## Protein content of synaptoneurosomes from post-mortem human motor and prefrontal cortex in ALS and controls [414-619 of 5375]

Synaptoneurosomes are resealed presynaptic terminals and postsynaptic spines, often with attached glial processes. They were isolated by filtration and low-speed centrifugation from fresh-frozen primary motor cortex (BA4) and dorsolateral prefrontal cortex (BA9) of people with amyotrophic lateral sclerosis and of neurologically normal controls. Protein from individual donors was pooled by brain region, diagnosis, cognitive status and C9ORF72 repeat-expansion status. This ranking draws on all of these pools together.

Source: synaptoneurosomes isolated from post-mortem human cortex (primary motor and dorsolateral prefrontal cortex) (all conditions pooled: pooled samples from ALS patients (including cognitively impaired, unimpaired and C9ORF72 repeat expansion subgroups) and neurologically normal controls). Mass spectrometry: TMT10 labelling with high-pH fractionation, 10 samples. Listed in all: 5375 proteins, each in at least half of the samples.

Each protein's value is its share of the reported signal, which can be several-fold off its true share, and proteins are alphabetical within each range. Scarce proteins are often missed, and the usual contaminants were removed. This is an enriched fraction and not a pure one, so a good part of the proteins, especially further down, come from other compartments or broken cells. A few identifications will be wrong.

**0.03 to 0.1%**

| gene name | accession | protein | known location |
| --- | --- | --- | --- |
| ABLIM2 | Q6H8Q1 | Actin-binding LIM protein 2 | cytoplasm |
| ABR | Q12979 | Active breakpoint cluster region-related protein | cell projection and dendritic spine |
| ACAD9 | Q9H845 | Complex I assembly factor ACAD9, mitochondrial | mitochondrion |
| ACADVL | P49748 | Very long-chain specific acyl-CoA dehydrogenase, mitochondrial | mitochondrion |
| ACTR1A | P61163 | Alpha-centractin | cytoplasm and cytoskeleton |
| ACTR3 | P61158 | Actin-related protein 3 | cytoplasm and cytoskeleton |
| AGAP2 | Q99490 | Arf-GAP with GTPase, ANK repeat and PH domain-containing protein 2 | cytoplasm and nucleus |
| AGK | Q53H12 | Acylglycerol kinase, mitochondrial | mitochondrion |
| AGL | P35573 | Glycogen debranching enzyme | cytoplasm |
| AHCYL1 | O43865 | S-adenosylhomocysteine hydrolase-like protein 1 | endoplasmic reticulum and cytoplasm |
| ALDH9A1 | P49189 | 4-trimethylaminobutyraldehyde dehydrogenase | cytoplasm and cytosol |
| AP1B1 | Q10567 | AP-1 complex subunit beta-1 | Golgi and cytoplasmic vesicle |
| AP1G1 | O43747 | AP-1 complex subunit gamma-1 | Golgi and cytoplasmic vesicle |
| APMAP | Q9HDC9 | Adipocyte plasma membrane-associated protein | membrane |
| ARF5 | P84085 | ADP-ribosylation factor 5 | Golgi and cytoplasm |
| ARHGAP26 | Q9UNA1 | Rho GTPase-activating protein 26 | endosome membrane and cytoplasm |
| ARHGEF7 | Q14155 | Rho guanine nucleotide exchange factor 7 | cell junction and focal adhesion |
| ARPC2 | O15144 | Actin-related protein 2/3 complex subunit 2 | cytoplasm and cytoskeleton |
| ATP5MJ | P56378 | ATP synthase F(0) complex subunit j, mitochondrial | mitochondrion |
| ATP6V1D | Q9Y5K8 | V-type proton ATPase subunit D | membrane and cytoplasmic vesicle |
| ATP6V1H | Q9UI12 | V-type proton ATPase subunit H | cytoplasmic vesicle and clathrin-coated vesicle membrane |
| ATP9A | O75110 | Probable phospholipid-transporting ATPase IIA | early endosome membrane and recycling endosome membrane |
| AUH | Q13825 | Methylglutaconyl-CoA hydratase, mitochondrial | mitochondrion |
| BCAP31 | P51572 | B-cell receptor-associated protein 31 | endoplasmic reticulum |
| BCAS1 | O75363 | Breast carcinoma-amplified sequence 1 | cytoplasm |
| CA2 | P00918 | Carbonic anhydrase 2 | cytoplasm and cell membrane |
| CADM2 | Q8N3J6 | Cell adhesion molecule 2 | cell membrane and synapse |
| CADM3 | Q8N126 | Cell adhesion molecule 3 | cell membrane and cell junction |
| CAMK2D | Q13557 | Calcium/calmodulin-dependent protein kinase type II subunit delta | cell membrane and sarcolemma |
| CAMK2G | Q13555 | Calcium/calmodulin-dependent protein kinase type II subunit gamma | sarcoplasmic reticulum membrane |
| CAMKV | Q8NCB2 | CaM kinase-like vesicle-associated protein | cell membrane and cytoplasmic vesicle membrane |
| CAPZB | P47756 | F-actin-capping protein subunit beta | cytoplasm and cytoskeleton |
| CD47 | Q08722 | Leukocyte surface antigen CD47 | cell membrane |
| CEP170 | Q5SW79 | Centrosomal protein of 170 kDa | cytoplasm and cytoskeleton |
| CEP170B | Q9Y4F5 | Centrosomal protein of 170 kDa protein B | cytoplasm and cytoskeleton |
| CHCHD3 | Q9NX63 | MICOS complex subunit MIC19 | mitochondrion and cytoplasm |
| CLASP1 | Q7Z460 | CLIP-associating protein 1 | cytoplasm and cytoskeleton |
| CLTA | P09496 | Clathrin light chain A | cytoplasmic vesicle membrane and membrane |
| CLTB | P09497 | Clathrin light chain B | cytoplasmic vesicle membrane and membrane |
| CNTN2 | Q02246 | Contactin-2 | cell membrane |
| CORO1A | P31146 | Coronin-1A | cytoplasm and cytoskeleton |
| COX6C | P09669 | Cytochrome c oxidase subunit 6C | mitochondrion |
| CPLX2 | Q6PUV4 | Complexin-2 | cytoplasm and cytosol |
| CPNE6 | O95741 | Copine-6 | cytoplasm and cell membrane |
| CSDE1 | O75534 | Cold shock domain-containing protein E1 | cytoplasm and stress granule |
| CSE1L | P55060 | Exportin-2 | cytoplasm and nucleus |
| CSRP1 | P21291 | Cysteine and glycine-rich protein 1 | nucleus |
| CTTN | Q14247 | Src substrate cortactin | cytoplasm and cytoskeleton |
| CYC1 | P08574 | Cytochrome c1, heme protein, mitochondrial | mitochondrion |
| DDX1 | Q92499 | ATP-dependent RNA helicase DDX1 | nucleus and cytoplasm |
| DHX30 | Q7L2E3 | ATP-dependent RNA helicase DHX30 | cytoplasm and mitochondrion |
| DIP2B | Q9P265 | Disco-interacting protein 2 homolog B | cell projection and dendrite |
| DLAT | P10515 | Dihydrolipoyllysine-residue acetyltransferase component of pyruvate dehydrogenase complex, mitochondrial | mitochondrion |
| DLG2 | Q15700 | Disks large homolog 2 | cell membrane and postsynaptic density |
| DNAJC6 | O75061 | Auxilin | cytoplasmic vesicle and clathrin-coated vesicle |
| DPP10 | Q8N608 | Inactive dipeptidyl peptidase 10 | cell membrane |
| DPYSL3 | Q14195 | Dihydropyrimidinase-related protein 3 | cytoplasm and cell projection |
| DPYSL4 | O14531 | Dihydropyrimidinase-related protein 4 | cytoplasm |
| DYNC1LI1 | Q9Y6G9 | Cytoplasmic dynein 1 light intermediate chain 1 | cytoplasm and chromosome |
| EFHD2 | Q96C19 | EF-hand domain-containing protein D2 | membrane raft |
| EIF4A1 | P60842 | Eukaryotic initiation factor 4A-I | cytoplasm and perinuclear region |
| EPB41L2 | O43491 | Band 4.1-like protein 2 | cytoplasm and cytoskeleton |
| EPRS1 | P07814 | Bifunctional glutamate/proline--tRNA ligase | cytoplasm and cytosol |
| ETFA | P13804 | Electron transfer flavoprotein subunit alpha, mitochondrial | mitochondrion |
| EXOC1 | Q9NV70 | Exocyst complex component 1 | midbody and midbody ring |
| EZR | P15311 | Ezrin | apical cell membrane and cell projection |
| FARSB | Q9NSD9 | Phenylalanine--tRNA ligase beta subunit | cytoplasm |
| FKBP4 | Q02790 | Peptidyl-prolyl cis-trans isomerase FKBP4 | cytoplasm and cytosol |
| FLNC | Q14315 | Filamin-C | cytoplasm and membrane |
| FLOT1 | O75955 | Flotillin-1 | cell membrane and endosome |
| FTL | P02792 | Ferritin light chain | cytoplasmic vesicle and autophagosome |
| G6PD | P11413 | Glucose-6-phosphate 1-dehydrogenase | cytoplasm and cytosol |
| GABRA1 | P14867 | Gamma-aminobutyric acid receptor subunit alpha-1 | postsynaptic cell membrane and cell membrane |
| GDA | Q9Y2T3 | Guanine deaminase |  |
| GDAP1 | Q8TB36 | Ganglioside-induced differentiation-associated protein 1 | mitochondrion and cytoplasm |
| GK/GK3 | P32189 | Glycerol kinase | mitochondrion and nucleus |
| GLOD4 | Q9HC38 | Glyoxalase domain-containing protein 4 | mitochondrion |
| GNA13 | Q14344 | Guanine nucleotide-binding protein subunit alpha-13 | cell membrane and melanosome |
| GNAQ | P50148 | Guanine nucleotide-binding protein G(q) subunit alpha | cell membrane and Golgi |
| GNAS | P63092 | Guanine nucleotide-binding protein G(s) subunit alpha isoforms short | cell membrane |
| GNAZ | P19086 | Guanine nucleotide-binding protein G(z) subunit alpha | membrane |
| GPD1L | Q8N335 | Glycerol-3-phosphate dehydrogenase 1-like protein | cytoplasm |
| GPR158 | Q5T848 | Metabotropic glycine receptor | cell membrane and postsynaptic cell membrane |
| GRIN1 | Q05586 | Glutamate receptor ionotropic, NMDA 1 | cell membrane and postsynaptic cell membrane |
| GRIPAP1 | Q4V328 | GRIP1-associated protein 1 | early endosome membrane and recycling endosome membrane |
| GSS | P48637 | Glutathione synthetase |  |
| HAPLN1 | P10915 | Hyaluronan and proteoglycan link protein 1 | secreted and extracellular space |
| HIP1R | O75146 | Huntingtin-interacting protein 1-related protein | cytoplasm and perinuclear region |
| HNRNPA2B1 | P22626 | Heterogeneous nuclear ribonucleoproteins A2/B1 | nucleus and nucleoplasm |
| HPCAL1 | P37235 | Hippocalcin-like protein 1 | membrane |
| HSD17B4 | P51659 | Peroxisomal multifunctional enzyme type 2 | peroxisome |
| ICAM5 | Q9UMF0 | Intercellular adhesion molecule 5 | membrane |
| IDH3B | O43837 | Isocitrate dehydrogenase [NAD] subunit beta, mitochondrial | mitochondrion |
| IQSEC2 | Q5JU85 | IQ motif and SEC7 domain-containing protein 2 | cytoplasm |
| ITGAV | P06756 | Integrin alpha-V | cell membrane and cell junction |
| KIAA0513 | O60268 | Uncharacterized protein KIAA0513 | cytoplasm |
| KIF1A | Q12756 | Kinesin-like protein KIF1A | cytoplasm and cytoskeleton |
| KIF2A | O00139 | Kinesin-like protein KIF2A | cytoplasm and cytoskeleton |
| KTN1 | Q86UP2 | Kinectin | endoplasmic reticulum |
| LAP3 | P28838 | Cytosol aminopeptidase | cytoplasm |
| LRRC47 | Q8N1G4 | Leucine-rich repeat-containing protein 47 |  |
| LSAMP | Q13449 | Limbic system-associated membrane protein | cell membrane |
| MAG | P20916 | Myelin-associated glycoprotein | cell membrane and membrane raft |
| MAOA | P21397 | Amine oxidase [flavin-containing] A | mitochondrion |
| MAP2K1 | Q02750 | Dual specificity mitogen-activated protein kinase kinase 1 | cytoplasm and cytoskeleton |
| MAP2K2 | P36507 | Dual specificity mitogen-activated protein kinase kinase 2 | cytoplasm and membrane |
| MAPK1 | P28482 | Mitogen-activated protein kinase 1 | cytoplasm and cytoskeleton |
| MAPRE2 | Q15555 | Microtubule-associated protein RP/EB family member 2 | cytoplasm and cytoskeleton |
| MARCKS | P29966 | Myristoylated alanine-rich C-kinase substrate | cell membrane and cytoplasm |
| MFN2 | O95140 | Mitofusin-2 | mitochondrion |
| MICAL3 | Q7RTP6 | [F-actin]-monooxygenase MICAL3 | cytoplasm and cell cortex |
| MINK1 | Q8N4C8 | Misshapen-like kinase 1 | cytoplasm and postsynaptic density |
| MPP2 | Q14168 | MAGUK p55 subfamily member 2 | cytoplasm and cytoskeleton |
| MTARC2 | Q969Z3 | Mitochondrial amidoxime reducing component 2 | mitochondrion and peroxisome |
| MTCH1 | Q9NZJ7 | Mitochondrial carrier homolog 1 | mitochondrion |
| MVP | Q14764 | Major vault protein | cytoplasm and nucleus |
| MYO1D | O94832 | Unconventional myosin-Id | cytoplasm and perikaryon |
| MYO6 | Q9UM54 | Unconventional myosin-VI | Golgi and nucleus |
| NAPA | P54920 | Alpha-soluble NSF attachment protein | cell membrane |
| NAPG | Q99747 | Gamma-soluble NSF attachment protein | membrane and Golgi |
| NBEA | Q8NFP9 | Neurobeachin | cytoplasm and membrane |
| NCAN | O14594 | Neurocan core protein | secreted |
| NDRG2 | Q9UN36 | Protein NDRG2 | cytoplasm and perinuclear region |
| NDUFA4 | O00483 | Cytochrome c oxidase subunit NDUFA4 | mitochondrion |
| NRXN1 | Q9ULB1 | Neurexin-1 | presynaptic cell membrane |
| OGDHL | Q9ULD0 | 2-oxoglutarate dehydrogenase-like, mitochondrial | mitochondrion |
| OGT | O15294 | UDP-N-acetylglucosamine--peptide N-acetylglucosaminyltransferase 110 kDa subunit | nucleus and cytoplasm |
| PABPC1/PABPC3 | P11940 | Polyadenylate-binding protein 1 | cytoplasm and stress granule |
| PAFAH1B1 | P43034 | Platelet-activating factor acetylhydrolase IB subunit beta | cytoplasm and cytoskeleton |
| PAK1 | Q13153 | Serine/threonine-protein kinase PAK 1 | cytoplasm and cell junction |
| PALS2 | Q9NZW5 | Protein PALS2 | membrane |
| PARK7 | Q99497 | Parkinson disease protein 7 | cell membrane and cytoplasm |
| PCCA | P05165 | Propionyl-CoA carboxylase alpha chain, mitochondrial | mitochondrion |
| PCDH1 | Q08174 | Protocadherin-1 | cell junction and cell membrane |
| PCMT1 | P22061 | Protein-L-isoaspartate(D-aspartate) O-methyltransferase | cytoplasm and cytosol |
| PDHX | O00330 | Pyruvate dehydrogenase protein X component, mitochondrial | mitochondrion |
| PDIA4 | P13667 | Protein disulfide-isomerase A4 | endoplasmic reticulum and melanosome |
| PGD | P52209 | 6-phosphogluconate dehydrogenase, decarboxylating | cytoplasm |
| PGM1 | P36871 | Phosphoglucomutase-1 | cytoplasm |
| PGM2L1 | Q6PCE3 | Glucose 1,6-bisphosphate synthase | cytoplasm and cytosol |
| PHB1 | P35232 | Prohibitin 1 | mitochondrion and nucleus |
| PHF24 | Q9UPV7 | PHD finger protein 24 |  |
| PHGDH | O43175 | D-3-phosphoglycerate dehydrogenase |  |
| PHYHIPL | Q96FC7 | Phytanoyl-CoA hydroxylase-interacting protein-like |  |
| PIP4K2B | P78356 | Phosphatidylinositol 5-phosphate 4-kinase type-2 beta | endoplasmic reticulum and cell membrane |
| PIP5K1C | O60331 | Phosphatidylinositol 4-phosphate 5-kinase type-1 gamma | cell membrane and endomembrane system |
| PITRM1 | Q5JRX3 | Presequence protease, mitochondrial | mitochondrion |
| PLS3 | P13797 | Plastin-3 | cytoplasm |
| PMP2 | P02689 | Myelin P2 protein | cytoplasm |
| PPFIA2 | O75334 | Liprin-alpha-2 | cytoplasm and cell surface |
| PPIB | P23284 | Peptidyl-prolyl cis-trans isomerase B | virion and endoplasmic reticulum |
| PPP5C | P53041 | Serine/threonine-protein phosphatase 5 | nucleus and cytoplasm |
| PRDX6 | P30041 | Peroxiredoxin-6 | cytoplasm and lysosome |
| PREP | P48147 | Prolyl endopeptidase | cytoplasm |
| PRKAR2B | P31323 | cAMP-dependent protein kinase type II-beta regulatory subunit | cytoplasm and cell membrane |
| PRKCA | P17252 | Protein kinase C alpha type | cytoplasm and cell membrane |
| PRKCG | P05129 | Protein kinase C gamma type | cytoplasm and perinuclear region |
| PRXL2A | Q9BRX8 | Peroxiredoxin-like 2A | cytoplasm and secreted |
| PSMC2 | P35998 | 26S proteasome regulatory subunit 7 | cytoplasm |
| PSMD2 | Q13200 | 26S proteasome non-ATPase regulatory subunit 2 |  |
| PSMD3 | O43242 | 26S proteasome non-ATPase regulatory subunit 3 |  |
| PTK2B | Q14289 | Protein-tyrosine kinase 2-beta | cytoplasm and perinuclear region |
| PTPRD | P23468 | Receptor-type tyrosine-protein phosphatase delta | membrane |
| PURA | Q00577 | Transcriptional activator protein Pur-alpha | nucleus |
| RAB10 | P61026 | Ras-related protein Rab-10 | cytoplasmic vesicle membrane and Golgi |
| RAB11B/RAB11A | Q15907 | Ras-related protein Rab-11B | recycling endosome membrane and cytoplasmic vesicle |
| RAB14 | P61106 | Ras-related protein Rab-14 | recycling endosome and early endosome membrane |
| RAB2A | P61019 | Ras-related protein Rab-2A | endoplasmic reticulum and melanosome |
| RAB3GAP2 | Q9H2M9 | Rab3 GTPase-activating protein non-catalytic subunit | cytoplasm and endoplasmic reticulum |
| RACK1 | P63244 | Small ribosomal subunit protein RACK1 | cell membrane and cytoplasm |
| RAP1GDS1 | P52306 | Rap1 GTPase-GDP dissociation stimulator 1 | cytoplasm and cytosol |
| RDX | P35241 | Radixin | cell membrane and cytoplasm |
| RHOA | P61586 | Transforming protein RhoA | cell membrane and cytoplasm |
| RPS3 | P23396 | Small ribosomal subunit protein uS3 | cytoplasm and nucleus |
| SEPTIN2 | Q15019 | Septin-2 | cytoplasm and cytoskeleton |
| SERPINA1 | P01009 | Alpha-1-antitrypsin | secreted and endoplasmic reticulum |
| SGIP1 | Q9BQI5 | SH3-containing GRB2-like protein 3-interacting protein 1 | membrane and clathrin-coated pit |
| SH3GLB2 | Q9NR46 | Endophilin-B2 | cytoplasm |
| SKP1 | P63208 | S-phase kinase-associated protein 1 |  |
| SLC17A7 | Q9P2U7 | Vesicular glutamate transporter 1 | cytoplasmic vesicle and secretory vesicle |
| SLC1A3 | P43003 | Excitatory amino acid transporter 1 | cell membrane |
| SLC25A22 | Q9H936 | Mitochondrial glutamate carrier 1 | mitochondrion |
| SLC25A5 | P05141 | ADP/ATP translocase 2 | mitochondrion and membrane |
| SLC3A2 | P08195 | Amino acid transporter heavy chain SLC3A2 | apical cell membrane and cell membrane |
| SLC4A4 | Q9Y6R1 | Electrogenic sodium bicarbonate cotransporter 1 | basolateral cell membrane and cell membrane |
| SLC8A1 | P32418 | Sodium/calcium exchanger 1 | cell membrane |
| SNCA | P37840 | Alpha-synuclein | cytoplasm and membrane |
| SNCG | O76070 | Gamma-synuclein | cytoplasm and perinuclear region |
| SRGAP3 | O43295 | SLIT-ROBO Rho GTPase-activating protein 3 |  |
| ST13/ST13P5/ST13P4 | P50502 | Hsc70-interacting protein | cytoplasm |
| SUCLG1 | P53597 | Succinate--CoA ligase [ADP/GDP-forming] subunit alpha, mitochondrial | mitochondrion |
| SYN3 | O14994 | Synapsin-3 | cytoplasmic vesicle and secretory vesicle |
| TARS1 | P26639 | Threonine--tRNA ligase 1, cytoplasmic | cytoplasm |
| THY1 | P04216 | Thy-1 membrane glycoprotein | cell membrane |
| TLN1 | Q9Y490 | Talin-1 | cell projection and ruffle membrane |
| TPM3 | P06753 | Tropomyosin alpha-3 chain | cytoplasm and cytoskeleton |
| TPM4 | P67936 | Tropomyosin alpha-4 chain | cytoplasm and cytoskeleton |
| TRIM2 | Q9C040 | Tripartite motif-containing protein 2 | cytoplasm |
| TRIO | O75962 | Triple functional domain protein | cytoplasm and cell projection |
| TUBB | P07437 | Tubulin beta chain | cytoplasm and cytoskeleton |
| UGP2 | Q16851 | UTP--glucose-1-phosphate uridylyltransferase | cytoplasm |
| UNC13A | Q9UPW8 | Protein unc-13 homolog A | cytoplasm and cell membrane |
| USP7 | Q93009 | Ubiquitin carboxyl-terminal hydrolase 7 | nucleus and cytoplasm |
| VAMP2 | P63027 | Vesicle-associated membrane protein 2 | cytoplasmic vesicle and secretory vesicle |
| VIM | P08670 | Vimentin | cytoplasm and cytoskeleton |
| YARS1 | P54577 | Tyrosine--tRNA ligase, cytoplasmic | cytoplasm and nucleus |